**GPI-anchor transamidase (PIGK) in Homo sapiens (entries 1 to 209 of 627)**

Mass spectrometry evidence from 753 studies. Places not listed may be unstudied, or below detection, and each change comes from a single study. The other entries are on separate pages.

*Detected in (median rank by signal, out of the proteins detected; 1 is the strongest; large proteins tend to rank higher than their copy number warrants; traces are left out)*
- intestine	#400 of 2600 (1 study)
- NCI-H660 cells	#790 of 9500 (1 study)
- OV231 cells	#920 of 7200 (1 study)
- cultured adipocytes	#950 of 6000 (1 study)
- iPSC-derived endothelial cells	#1300 of 6700 (1 study)
- U-87 MG cells	#1400 of 7400 (3 studies, 1100 to 3300)
- bile duct	#1100 of 4600 (1 study)
- Flp-In T-REx 293 cells	#1500 of 8300 (1 study)
- prostate cancer organoids	#1500 of 7100 (1 study)
- Huh7 cells (Homo sapiens with MERS coronavirus)	#1600 of 6900 (1 study)
- HMy2.C1R cells	#1700 of 7700 (1 study)
- N/TERT-1 keratinocytes	#1600 of 6900 (1 study)
- vertebra bone marrow	#1400 of 5400 (1 study)
- HMC3 cells	#1700 of 8100 (2 studies, 1500 to 2000)
- low-grade serous ovarian cancer cells	#1100 of 3400 (1 study)
- temporal artery	#1300 of 4200 (1 study)
- RH36 cells	#1300 of 4300 (1 study)
- cardiac microtissue	#1200 of 3300 (1 study)
- proximal tubular epithelial cells	#1700 of 6400 (1 study)
- HK-2 cells	#1500 of 4600 (2 studies, 370 to 2700)
- DU145 cells	#1800 of 6200 (2 studies, 1400 to 2200)
- KYSE-270 cells	#2000 of 8300 (1 study)
- PEO1 cells	#1800 of 6300 (1 study)
- SU.86.86 cells	#2000 of 7900 (1 study)
- TT cells	#2100 of 8100 (1 study)
- dentate gyrus	#1600 of 4900 (1 study)
- HSMM-C3 cells	#1500 of 4100 (1 study)
- hESC-derived organoids	#2000 of 7200 (1 study)
- glioma stem cells	#2000 of 7000 (3 studies, 870 to 5300)
- HSC-6 cells	#1300 of 3200 (1 study)
- SaOS-2 cells	#2000 of 7000 (1 study)
- D283 Med cells	#2400 of 9600 (1 study)
- BJ fibroblasts	#1200 of 2500 (1 study)
- SCaBER cells	#1800 of 5400 (1 study)
- granulosa cells	#1800 of 5200 (2 studies, 1600 to 1900)
- KM12 cells	#2000 of 6700 (1 study)
- peripheral blood AML blasts	#1800 of 5500 (1 study)
- SK-MEL-28 cells	#2600 of 11000 (1 study)
- skin tumor	#2000 of 6500 (1 study)
- bladder cancer cell lines	#1800 of 4900 (1 study)
- prostate cancer cells	#2300 of 8400 (2 studies, 2300 to 2400)
- placenta barrier model	#2100 of 7000 (1 study)
- H460 cells	#2100 of 6500 (1 study)
- peripheral blood leukemia cells	#1900 of 5600 (3 studies, 1800 to 2300)
- HEK293A cells	#1700 of 4400 (1 study)
- A375R cells	#1900 of 5600 (1 study)
- Huh7 cells (Homo sapiens with SARS coronavirus)	#2100 of 6500 (1 study)
- iPSC-derived astrocytes	#2100 of 6800 (4 studies, 1400 to 3000)
- QBI-293 cells	#2200 of 7000 (1 study)
- Huh7 cells	#2200 of 7400 (9 studies, middle half 2100 to 3300)
- glioblastoma cells	#2200 of 6800 (4 studies, 1500 to 3900)
- BT-549 cells	#2200 of 7200 (2 studies, 1800 to 2700)
- H441 cells	#2300 of 7700 (2 studies, 2000 to 2600)
- 2-cell embryo	#2100 of 6100 (1 study)
- A549 cells (Homo sapiens with Human adenovirus C serotype 5)	#2000 of 5600 (1 study)
- MM.1S cells	#2000 of 5600 (6 studies, 1300 to 3000)
- RD cells	#2400 of 7700 (2 studies, 1500 to 3200)
- OECM-1 cells	#2200 of 6700 (1 study)
- breast	#2300 of 7300 (1 study)
- cortical organoids	#1900 of 4800 (3 studies, 1800 to 3000)
- umbilical vein endothelial cells	#2100 of 5900 (3 studies, 1900 to 3700)
- soleus muscle	#2100 of 5800 (1 study)
- astrocytes	#1900 of 4800 (2 studies, 1400 to 2400)
- hepatic stellate cells	#2200 of 6400 (1 study)
- BE(2)-C cells	#2400 of 7400 (1 study)
- NUGC-4 cells	#1300 of 2300 (1 study)
- iPSC-derived cortical neurons	#2100 of 5500 (2 studies, 1900 to 2200)
- cardiac fibroblasts	#1700 of 3900 (1 study)
- A549 cells (Homo sapiens with Simian adenovirus Y25 with Severe acute respiratory syndrome coronavirus 2)	#2200 of 6400 (1 study)
- fibroblasts (Homo sapiens with Human betaherpesvirus 5)	#2300 of 6900 (1 study)
- adrenal gland	#2400 of 6900 (2 studies, 2100 to 2600)
- T47D cells	#1900 of 4700 (6 studies, 1700 to 3200)
- neural stem cells	#2600 of 8400 (2 studies, 2300 to 2900)
- Hs 578T cells	#2200 of 5800 (1 study)
- glioblastoma stem cells	#1600 of 2900 (2 studies, 930 to 2200)
- OVCAR-3 cells	#2700 of 8700 (2 studies, 800 to 4500)
- craniopharyngioma	#2100 of 5300 (1 study)
- meibomian gland carcinoma cells	#1800 of 3800 (1 study)
- DAOY cells	#2200 of 5900 (2 studies, 2000 to 2500)
- iPSC-derived neurons	#2500 of 7500 (4 studies, 2200 to 5300)
- OE19 cells	#1700 of 3200 (1 study)
- AGS cells	#2100 of 5300 (3 studies, 2100 to 3900)
- EGI-1 cells	#2200 of 5800 (1 study)
- intestinal organoid monolayers (Homo sapiens with microbial community)	#2400 of 6300 (1 study)
- Huh7 cells (Homo sapiens with Dengue virus)	#1300 of 1800 (1 study)
- AMO-1 cells	#2100 of 5300 (1 study)
- DKFZ-BT66 cells	#2200 of 5700 (1 study)
- Merkel cell carcinoma xenograft tumor (Homo sapiens with Mus musculus)	#3100 of 11000 (1 study)
- A673 cells	#2300 of 5900 (2 studies, 1700 to 2900)
- RCC4 cells	#2400 of 6300 (1 study)
- HEK293 Flp-In cells	#2700 of 8400 (1 study)
- cultured cancer cells	#2700 of 8300 (1 study)
- pancreas	#2400 of 6300 (2 studies, 2200 to 2600)
- monocyte-derived macrophages	#2300 of 5800 (5 studies, 2000 to 4100)
- monocytes	#1600 of 2800 (1 study)
- HUVEC	#2400 of 6500 (5 studies, 1500 to 3700)
- MNT-1 cells	#2300 of 5800 (2 studies, 1600 to 3100)
- HepAD38 cells	#2000 of 4400 (1 study)
- LNCaP cells	#2400 of 6300 (5 studies, 1800 to 4200)
- colorectal cancer organoids	#2500 of 6400 (1 study)
- LX-2 cells	#2600 of 7300 (2 studies, 2600 to 2700)
- HFF-1 cells	#2300 of 5400 (3 studies, 2200 to 2500)
- germinal vesicle oocytes	#2400 of 6000 (1 study)
- KURAMOCHI cells	#2200 of 5100 (1 study)
- MFM223 and MDA-MB-231 cells	#2600 of 6900 (1 study)
- SCC-25 cells	#1800 of 3300 (1 study)
- AML cells	#2400 of 6000 (3 studies, 1900 to 4200)
- iPSC-derived dopaminergic neurons	#2900 of 8800 (1 study)
- CuFi-5 cells	#1900 of 3700 (1 study)
- HFE145 cells	#1500 of 2400 (1 study)
- blood neutrophils	#2000 of 4000 (6 studies, 780 to 3000)
- Calu-3 cells (Homo sapiens with Severe acute respiratory syndrome coronavirus 2)	#2700 of 7400 (4 studies, 1900 to 3600)
- induced hepatocytes	#2400 of 5900 (1 study)
- CD34+ bone marrow cells	#2000 of 4100 (1 study)
- brain organoids (Homo sapiens with Oropouche virus)	#2300 of 5200 (1 study)
- dermal microvascular endothelial cells	#2600 of 6700 (2 studies, 2400 to 2800)
- HepG2 cells	#2600 of 6700 (17 studies, middle half 2200 to 3200)
- LP-1 cells	#2900 of 8100 (1 study)
- dermal fibroblasts	#2400 of 5800 (6 studies, 1600 to 3400)
- Ewing sarcoma cells	#2700 of 7300 (1 study)
- AC16 cells	#2600 of 6500 (2 studies, 1600 to 3500)
- T-REx-293 cells	#2700 of 7100 (2 studies)
- 3D bone model	#1900 of 3300 (1 study)
- LS180 cells	#3300 of 11000 (1 study)
- MO3.13 cells	#1600 of 2400 (2 studies, 1200 to 2000)
- fibroblasts	#2600 of 6800 (5 studies, 1600 to 4900)
- COR-L24 cells	#3000 of 8500 (1 study)
- leukemic stem/progenitor cells	#2800 of 7800 (1 study)
- HL-60 cells	#2400 of 5500 (4 studies, 2100 to 3800)
- brain	#2400 of 5500 (2 studies, 2300 to 2500)
- pancreatic cancer cells	#2600 of 6300 (3 studies, 2400 to 3800)
- Calu-3 cells	#2800 of 7400 (2 studies, 2300 to 3300)
- SNU-387 cells	#2600 of 6300 (2 studies, 1700 to 3500)
- HFFF2 cells (Homo sapiens with Human betaherpesvirus 5)	#2700 of 6800 (1 study)
- JHOC-5 cells	#2700 of 6900 (2 studies, 2300 to 3100)
- HBLAK cells	#1600 of 2400 (1 study)
- glioblastoma primary cells	#1800 of 3200 (1 study)
- urinary bladder	#2200 of 4600 (1 study)
- myospheres	#1600 of 2500 (1 study)
- Ishikawa cells	#2400 of 5400 (2 studies, 2000 to 2800)
- Huh7 cells (Homo sapiens with Severe acute respiratory syndrome coronavirus 2)	#2900 of 7600 (1 study)
- RPMI-8226 cells	#2600 of 6200 (2 studies, 2500 to 2600)
- OV81.2 cells	#2800 of 7200 (1 study)
- hTERT-BJ-5ta fibroblasts	#1600 of 2300 (1 study)
- DKFZ-BT40 cells	#2500 of 5600 (1 study)
- KMS-34 cells	#2300 of 4700 (1 study)
- CD8+ CAR-T cells	#2600 of 6400 (1 study)
- astrocytes (Homo sapiens with Human immunodeficiency virus 1 with Severe acute respiratory syndrome coronavirus 2)	#2500 of 5600 (1 study)
- MKN45 cells	#1600 of 2400 (1 study)
- PSN1 cells	#3100 of 8900 (1 study)
- SK-MEL-147 cells	#3000 of 8000 (1 study)
- lentoid bodies	#3100 of 8700 (1 study)
- OE33 cells	#2300 of 4600 (2 studies, 1800 to 2800)
- SW1710 cells	#1700 of 2500 (1 study)
- iPSC-derived midbrain dopaminergic neurons	#2800 of 6800 (2 studies, 2000 to 3500)
- colorectal tumor	#3000 of 8000 (2 studies, 1600 to 4400)
- pancreatic β-like cell spheroids	#1600 of 2400 (1 study)
- ARPE-19 cells	#3100 of 8300 (1 study)
- cultured breast cell line	#2800 of 6900 (1 study)
- MEL202 R625G-DEG cells	#3000 of 7900 (1 study)
- myocardium	#2600 of 6000 (1 study)
- monocytes (Homo sapiens with Zika virus)	#1800 of 2800 (1 study)
- A431 cells	#3000 of 7900 (3 studies, 1500 to 4900)
- occipital artery	#2200 of 4200 (1 study)
- HCT-15 cells	#2500 of 5400 (1 study)
- PNT1A cells	#2500 of 5300 (1 study)
- neurons	#2600 of 5800 (1 study)
- NCI-H838 cells	#1900 of 3100 (1 study)
- diffuse intrinsic pontine glioma cells	#1800 of 2600 (1 study)
- HFFF2 cells	#2800 of 6700 (1 study)
- CD4+ T cells	#3000 of 7700 (2 studies, 1800 to 4300)
- organotypic epidermis	#2800 of 6700 (1 study)
- SCC61 cells	#2000 of 3300 (1 study)
- cerebral organoids	#2900 of 6800 (5 studies, 1600 to 3500)
- double-positive cells	#2600 of 5800 (1 study)
- NCI-H1975 cells	#3100 of 7900 (1 study)
- iPSC-derived cardiomyocytes	#2800 of 6200 (5 studies, 2100 to 4000)
- astrocytes (Homo sapiens with Severe acute respiratory syndrome coronavirus 2)	#2600 of 5600 (1 study)
- CaOV3 cells	#2500 of 5000 (1 study)
- enteroids	#2800 of 6300 (1 study)
- SW480 cells	#2900 of 6900 (3 studies, 2500 to 4000)
- A549-hACE2 cells (Homo sapiens with Severe acute respiratory syndrome coronavirus 2)	#2900 of 6700 (1 study)
- A549-hACE2 cells	#2900 of 6700 (1 study)
- keratinocytes	#2400 of 4600 (2 studies, 1800 to 3000)
- RD cells (Homo sapiens with Enterovirus A71)	#1800 of 2600 (1 study)
- H4 cells	#2500 of 5100 (1 study)
- K562 cells	#3000 of 6900 (15 studies, middle half 2200 to 3400)
- IMR-90 cells	#3100 of 7500 (1 study)
- jejunal enterocytes	#2800 of 6200 (1 study)
- LS1034 cells	#3200 of 7900 (1 study)
- SNU-423 cells	#2900 of 6600 (1 study)
- endothelial colony forming cells	#3300 of 8300 (1 study)
- A549 cells (Homo sapiens with Influenza A virus)	#3000 of 7100 (4 studies, 2500 to 3300)
- prefrontal cortex	#3300 of 8500 (1 study)
- subcutaneous adipose tissue	#2500 of 4800 (2 studies, 1800 to 3200)
- SUM159PT cells	#2800 of 6000 (2 studies, 2000 to 3500)
- ML-2 cells	#2700 of 5800 (1 study)
- UPMM3 cells	#2000 of 3200 (1 study)
- pancreatic islets	#3000 of 6900 (1 study)
- THP-1 cells	#2500 of 4800 (15 studies, middle half 2100 to 3000)
- SH-SY5Y cells	#3300 of 8400 (9 studies, middle half 2600 to 3900)
- 22Rv1 cells	#2700 of 5600 (4 studies, 1200 to 3000)
- liver	#2900 of 6200 (4 studies, 1000 to 4900)
- brain microvascular endothelial cells	#2600 of 5100 (4 studies, 2300 to 3600)
- KM12SM cells	#3000 of 6700 (1 study)
- mobilized peripheral blood CD34+ cells	#3300 of 8300 (1 study)
- 293T cells	#3200 of 7600 (1 study)
- KM12L4a cells	#2800 of 5600 (1 study)
- VCaP cells	#2900 of 6300 (2 studies, 2400 to 3400)